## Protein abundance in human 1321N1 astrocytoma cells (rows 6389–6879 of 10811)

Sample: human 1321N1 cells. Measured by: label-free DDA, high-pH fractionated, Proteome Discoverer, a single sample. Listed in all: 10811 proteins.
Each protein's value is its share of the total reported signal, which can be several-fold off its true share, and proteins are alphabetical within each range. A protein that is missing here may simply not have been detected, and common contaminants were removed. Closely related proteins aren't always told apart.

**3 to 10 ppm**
- AAMDC
- ABCA3
- ACAD8
- ACOT2
- ACP6
- ACSM3
- ACTR3B
- ADARB1
- ADCY9
- AGPAT2
- AKR7A3
- ALG11
- ALG13
- ALKBH1
- ALKBH4
- AMOTL1
- AMPH
- ANGEL2
- ANXA9
- AP1M2
- AP4M1
- AP5B1
- APOO
- ARHGAP10
- ARHGAP31
- ARHGAP4
- ARHGAP6
- ARHGEF5
- ARID5B
- ARK2N
- ARL14EP
- ARL15
- ARL8A
- ARMC5
- ARMCX2
- ARSL
- ASF1A
- ASTE1
- ATAD2B
- ATAT1
- ATF2
- ATF6B
- ATP11B
- ATP5MJ
- ATP6V1B1
- ATXN1
- ATXN7L3B
- B4GALT4
- B4GALT5
- BACE2
- BCORL1
- BICRA
- BLZF1
- BNIP3L
- BORCS6
- C15orf40
- C1orf43
- C2CD2
- C6orf132
- C7orf25
- CALB2
- CAND2
- CAPRIN2
- CARD10
- CARD9
- CBX6
- CCDC102A
- CCN2
- CCNL2
- CDCP1
- CDK14
- CDK17
- CDR2
- CENPP
- CEP128
- CEP44
- CFAP36
- CGNL1
- CHDH
- CHST12
- CHST7
- CHSY1
- CLASRP
- CLDND1
- CLK4
- CLN5
- CLSTN1
- CLU
- CNST
- CNTLN
- COL2A1
- COP1
- COQ10B
- CRTC3
- CSNK1G1
- CSNK1G2
- CTSZ
- CUEDC1
- CYBC1
- CYLD
- CYP4X1
- CYTH3
- DBF4
- DCAF15
- DCP2
- DCT
- DCUN1D4
- DEGS2
- DIXDC1
- DMWD
- DMXL2
- DNAJB5
- DONSON
- DSTYK
- DUSP14
- DXO
- EAPP
- EDEM2
- EIF2AK3
- ELP6
- ENKD1
- ENOSF1
- ENTPD2
- ENTPD6
- EPHX2
- EPN2
- EPS8L1
- ESCO1
- ESCO2
- F11R
- FAM169A
- FAM180A
- FBXW5
- FBXW8
- FDX1
- FEZ2
- FGFR1OP2
- FLRT2
- FNIP1
- FOXJ2
- FOXM1
- FPGT
- FRA10AC1
- FRRS1
- FURIN
- FZR1
- GALK2
- GALNT12
- GALNT3
- GAPDHS
- GAS2L1
- GAS2L3
- GBA2
- GDA
- GEM
- GGT5
- GGT7
- GJC1
- GLA
- GLCCI1
- GLI3
- GMPR
- GNG10
- GNPTAB
- GORASP1
- GPAT4
- GRB7
- GSTM2
- GSTM3
- GSTT1
- GZF1
- HACE1
- HAPSTR1
- HDDC3
- HECW2
- HEMK2
- HFE
- HLA-A
- HMCN1
- HMGXB3
- HMGXB4
- HNMT
- HSD17B7
- IBTK
- IFT56
- ING3
- ING5
- INO80C
- IPPK
- IQCB1
- ISYNA1
- ITPK1
- ITPKA
- ITPKB
- JAG1
- KAZN
- KCTD10
- KDM2B
- KDM8
- KIAA1143
- KIAA1549L
- KIFC3
- KLF16
- KLHDC10
- KLHL21
- KRIT1
- L1RE1
- L3HYPDH
- LCMT2
- LENG1
- LHPP
- LIAS
- LIX1L
- LMTK2
- LRIG1
- LTBP1
- LYN
- LYST
- LZTS2
- M1AP
- MAFF
- MAGEA6
- MALSU1
- MAN2B2
- MANEA
- MAPDA
- MAPT
- MARCHF7
- MAST3
- MAU2
- MBTPS1
- MCEE
- MCF2L
- MCRIP1
- MECOM
- MED10
- MED22
- MED31
- METTL8
- MGAT5
- MIB2
- MICA
- MINDY1
- MITD1
- MKNK1
- MLXIP
- MMAA
- MREG
- MROH1
- MTERF1
- MTFMT
- MTFP1
- MTFR1
- MTFR2
- MTIF3
- MTM1
- MTMR4
- MTRF1
- MTSS2
- MYEF2
- NABP1
- NACC2
- NDRG2
- NDST1
- NDUFAF5
- NECTIN1
- NEGR1
- NEIL2
- NFIL3
- NLRP2
- NLRX1
- NPRL3
- NR2C1
- NR2F6
- NRDE2
- NUCKS1
- OARD1
- OGG1
- OIP5
- OSBPL2
- OSMR
- P4HTM
- PAQR4
- PARL
- PARP14
- PARS2
- PBLD
- PBX2
- PCBP4
- PCYOX1L
- PDE3B
- PDK1
- PDK2
- PDLIM4
- PDX1
- PDZK1
- PFKFB4
- PGS1
- PHAF1
- PHF21A
- PHLDA2
- PI4K2B
- PIK3CB
- PIP4P2
- PITPNC1
- PITPNM1
- PKNOX1
- PLA2G15
- PLCD1
- PLD1
- PLEK2
- PLEKHG2
- PLEKHG3
- PLEKHM1
- POFUT2
- POLG2
- POLR2K
- POM121C
- POMK
- POU2F1
- PPP1R9A
- PPTC7
- PRKAA2
- PRKG1
- PROM2
- PROS1
- PRXL2A
- PRXL2C
- PSEN1
- PTPRE
- PTPRG
- PTPRS
- PWWP2A
- R3HCC1
- R3HCC1L
- RAB28
- RAD51AP1
- RAD51D
- RASSF2
- RASSF7
- REEP2
- REPS2
- RETREG3
- RIC1
- RIC8B
- RMI2
- RNF167
- RNF187
- RNPC3
- RNPEPL1
- RPP14
- RSPRY1
- RTTN
- RUNX3
- RWDD1
- RWDD2B
- SDCBP2
- SECISBP2L
- SEPTIN6
- SERINC5
- SETD5
- SEZ6L2
- SGCE
- SGMS1
- SH3GL3
- SHARPIN
- SHPRH
- SIK2
- SINHCAF
- SKA1
- SLC12A9
- SLC25A25
- SLC30A6
- SLC35A5
- SLC35E1
- SLC38A1
- SLC38A9
- SLC39A11
- SLC39A6
- SLC7A11
- SLC7A6
- SLC9A8
- SLF1
- SLIT2
- SMARCD3
- SNRNP27
- SNTA1
- SNX16
- SNX29
- SOCS6
- SPATA2
- SPOP
- SRCIN1
- SREBF1
- SREBF2
- ST6GAL1
- ST6GALNAC5
- STARD3
- STEAP1
- STEEP1
- STK11
- STK17A
- STX3
- STYX
- SUPT3H
- SYNC
- SYNGR1
- SYNGR2
- SZT2
- TADA2A
- TADA2B
- TAF3
- TAF9
- TAP1
- TAP2
- TBC1D22B
- TBC1D30
- TBC1D7
- TBCK
- TCEA3
- TCTN3
- TDP1
- TDRP
- TIAM1
- TIMM10
- TIMP2
- TIPIN
- TLX1
- TMBIM1
- TMBIM6
- TMEM200A
- TMEM223
- TMEM39B
- TMEM97
- TMOD2
- TMT1B
- TNFAIP1
- TNFRSF1A
- TNFRSF21
- TNK1
- TNRC6C
- TNS2
- TRAFD1
- TRAM1
- TRAPPC14
- TRAPPC2L
- TRDMT1
- TRIM72
- TRIML2
- TSPYL4
- TTC3
- TTYH3
- TUFT1
- TYRO3
- TYSND1
- TYW5
- UBA52
- UBA7
- UBXN8
- UGCG
- UHMK1
- UPRT
- USF2
- USP6NL
- VPS26C
- VPS35L
- VPS37C
- VPS54
- XYLT2
- ZBTB1
- ZBTB7B
- ZC3H3
- ZCCHC3
- ZDHHC18
- ZDHHC20
- ZEB2
- ZFAND5
- ZFP37
- ZFP64
- ZNF121
- ZNF146
- ZNF184
- ZNF277
- ZNF3
- ZNF496
- ZNF503
- ZNF516
- ZNF608
- ZNF845
- ZNF850
- ZSWIM3